# Proteins co-purifying with Xrn1 in post-diauxic-shift Saccharomyces cerevisiae cells

Xrn1 is the main cytoplasmic 5'-3' exoribonuclease in yeast and degrades mRNAs once their cap has been removed. In this experiment, budding yeast carrying a TAP-tagged Xrn1 were grown in glucose-rich medium for 37 hours, past the post-diauxic shift, when glucose is exhausted and cells switch to respiratory growth and slow down. Xrn1 complexes were affinity-purified from these cells and compared with the total cell extract of the same cultures. Eisosomes are furrow-like domains of the plasma membrane built mainly from the BAR-domain proteins Pil1 and Lsp1.

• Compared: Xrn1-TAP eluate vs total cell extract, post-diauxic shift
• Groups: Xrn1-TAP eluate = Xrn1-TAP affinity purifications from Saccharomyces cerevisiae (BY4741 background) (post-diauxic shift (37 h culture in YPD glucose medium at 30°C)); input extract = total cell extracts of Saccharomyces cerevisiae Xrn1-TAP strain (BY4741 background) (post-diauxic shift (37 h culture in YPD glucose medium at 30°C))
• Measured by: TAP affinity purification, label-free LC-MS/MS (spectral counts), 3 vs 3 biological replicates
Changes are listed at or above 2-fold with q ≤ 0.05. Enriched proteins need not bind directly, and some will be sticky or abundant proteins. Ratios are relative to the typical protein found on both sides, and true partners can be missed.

Of 1072 proteins tested, 72 were enriched.

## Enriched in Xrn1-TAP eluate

| gene name | protein id | description | fold change | replicates agreeing |
| --- | --- | --- | --- | --- |
| XRN1 | P22147 | 5'-3' exoribonuclease 1 | 170× | 3/3 |
| EIS1 | Q05050 | Eisosome protein 1 | 150× | 3/3 |
| YGR130C | P53278 | Uncharacterized protein YGR130C | 50× | 3/3 |
| SEG1 | Q04279 | Eisosome protein SEG1 | 34× | 3/3 |
| PAT1 | P25644 | Deadenylation-dependent mRNA-decapping factor PAT1 | 32× | 3/3 |
| PIL1 | P53252 | Sphingolipid long chain base-responsive protein PIL1 | 22× | 3/3 |
| RRP5 | Q05022 | rRNA biogenesis protein RRP5 | 22× | 3/3 |
| MIS1 | P09440 | C-1-tetrahydrofolate synthase, mitochondrial | 22× | 3/3 |
| MYO3 | P36006 | Myosin-3 | 21× | 3/3 |
| TES1 | P41903 | Peroxisomal acyl-coenzyme A thioester hydrolase 1 | 19× | 3/3 |
| HXT5 | P38695 | Probable glucose transporter HXT5 | 16× | 3/3 |
| NOP1 | P15646 | rRNA 2'-O-methyltransferase fibrillarin | 14× | 3/3 |
| LSM1 | P47017 | LSM1-LSM7 complex subunit LSM1 | 13× | 3/3 |
| LSP1 | Q12230 | Sphingolipid long chain base-responsive protein LSP1 | 12× | 3/3 |
| LSM6 | Q06406 | LSM complex subunit LSM6 | 11× | 3/3 |
| CBF5 | P33322 | H/ACA ribonucleoprotein complex subunit CBF5 | 11× | 3/3 |
| RFA1 | P22336 | Replication factor A protein 1 | 10× | 3/3 |
| JEN1 | P36035 | Carboxylic acid transporter protein homolog | 9.1× | 3/3 |
| NSR1 | P27476 | Nuclear localization sequence-binding protein | 9.1× | 3/3 |
| YHR097C | P38809 | Uncharacterized protein YHR097C | 8× | 3/3 |
| KRE33 | P53914 | RNA cytidine acetyltransferase | 7.8× | 3/3 |
| HSP30 | P25619 | 30 kDa heat shock protein | 7.8× | 3/3 |
| NUM1 | Q00402 | Nuclear migration protein NUM1 | 7.5× | 3/3 |
| ATO2 | P32907 | Ammonia transport outward protein 2 | 6.8× | 3/3 |
| ADY2 | P25613 | Accumulation of dyads protein 2 | 6.5× | 3/3 |
| RIM1 | P32445 | Single-stranded DNA-binding protein RIM1, mitochondrial | 5.8× | 3/3 |
| YCP4 | P25349 | Flavoprotein-like protein YCP4 | 5.6× | 3/3 |
| COP1 | P53622 | Coatomer subunit alpha | 5.1× | 3/3 |
| NHP2 | P32495 | H/ACA ribonucleoprotein complex subunit NHP2 | 5× | 3/3 |
| SSD1 | P24276 | Protein SSD1 | 5× | 3/3 |
| FOX2 | Q02207 | Peroxisomal hydratase-dehydrogenase-epimerase | 4.6× | 3/3 |
| SUP45 | P12385 | Eukaryotic peptide chain release factor subunit 1 | 4.4× | 3/3 |
| HXT7 | P39004 | High-affinity hexose transporter HXT7 | 4.3× | 3/3 |
| PST2 | Q12335 | Protoplast secreted protein 2 | 4.2× | 3/3 |
| POX1 | P13711 | Acyl-coenzyme A oxidase | 4.1× | 3/3 |
| ARB1 | P40024 | ABC transporter ATP-binding protein ARB1 | 4× | 3/3 |
| NOP56 | Q12460 | Nucleolar protein 56 | 4× | 3/3 |
| NOP58 | Q12499 | Nucleolar protein 58 | 3.9× | 3/3 |
| YRA1 | Q12159 | RNA annealing protein YRA1 | 3.9× | 3/3 |
| SNU13 | P39990 | 13 kDa ribonucleoprotein-associated protein | 3.6× | 3/3 |
| PMA1 | P05030 | Plasma membrane ATPase 1 | 3.2× | 3/3 |
| GAS1 | P22146 | 1,3-beta-glucanosyltransferase GAS1 | 3.2× | 3/3 |
| OLA1 | P38219 | Obg-like ATPase 1 | 3× | 3/3 |
| DED1 | P06634 | ATP-dependent RNA helicase DED1 | 2.8× | 3/3 |
| TY1B-A/TY1B-H/TY1A-DR4/… | O13527 | Truncated transposon Ty1-A Gag-Pol polyprotein | 2.2× | 3/3 |

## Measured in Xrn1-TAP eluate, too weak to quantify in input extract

| gene name | protein id | description | replicates detected |
| --- | --- | --- | --- |
| NCE102 | Q12207 | Non-classical export protein 2 | 3/3 |
| PKH2 | Q12236 | Serine/threonine-protein kinase PKH2 | 3/3 |
| UTP22 | P53254 | U3 small nucleolar RNA-associated protein 22 | 3/3 |
| YKL023W | P36103 | Uncharacterized protein YKL023W | 3/3 |
| FAA2 | P39518 | Long-chain-fatty-acid--CoA ligase 2 | 3/3 |
| MSS116 | P15424 | ATP-dependent RNA helicase MSS116, mitochondrial | 3/3 |
| MGM101 | P32787 | Mitochondrial genome maintenance protein MGM101 | 3/3 |
| YLR419W | Q06698 | Putative ATP-dependent RNA helicase YLR419W | 3/3 |
| LSM2 | P38203 | LSM complex subunit LSM2 | 3/3 |
| YCK1 | P23291 | Casein kinase I homolog 1 | 3/3 |
| SNQ2/PDR18 | P32568 | Protein SNQ2 | 3/3 |
| TRA1 | P38811 | SAGA complex/NuA4 acetyltransferase complex subunit TRA1 | 3/3 |
| NET1 | P47035 | Nucleolar protein NET1 | 3/3 |
| RPM2 | Q02773 | Ribonuclease P protein component, mitochondrial | 3/3 |
| CDC14 | Q00684 | Tyrosine-protein phosphatase CDC14 | 3/3 |
| HAS1 | Q03532 | ATP-dependent RNA helicase HAS1 | 3/3 |
| MSC3 | Q05812 | Meiotic sister-chromatid recombination protein 3 | 3/3 |
| YCK2 | P23292 | Casein kinase I homolog 2 | 3/3 |
| FAA3 | P39002 | Long-chain-fatty-acid--CoA ligase 3 | 3/3 |
| NOP10 | Q6Q547 | H/ACA ribonucleoprotein complex subunit NOP10 | 3/3 |
| NOP2 | P40991 | 25S rRNA (cytosine(2870)-C(5))-methyltransferase | 3/3 |
| NAM7 | P30771 | ATP-dependent helicase NAM7 | 3/3 |
| GIP4 | P39732 | GLC7-interacting protein 4 | 3/3 |
| PKH1 | Q03407 | Serine/threonine-protein kinase PKH1 | 3/3 |
| NOG1 | Q02892 | Nucleolar GTP-binding protein 1 | 3/3 |
| ATO3 | Q12359 | Ammonia transport outward protein 3 | 3/3 |
| YRO2 | P38079 | Protein YRO2 | 3/3 |

Besides the bait, the most enriched proteins include eisosome components (Pil1, Lsp1, Eis1, Seg1, Nce102, the Pkh2 kinase and the Pil1-associated YGR130C), together with the Pat1 and Lsm1-7 mRNA decapping activators (PAT1, LSM1, LSM2, LSM6). Several nucleolar and snoRNP proteins (NOP1, CBF5, NHP2, NOP10, NSR1) are also enriched and may be nonspecific RNA-bound passengers. Because the comparison is against the whole-cell extract rather than a control purification, enrichment shows relative concentration in the eluate and not proof of direct binding.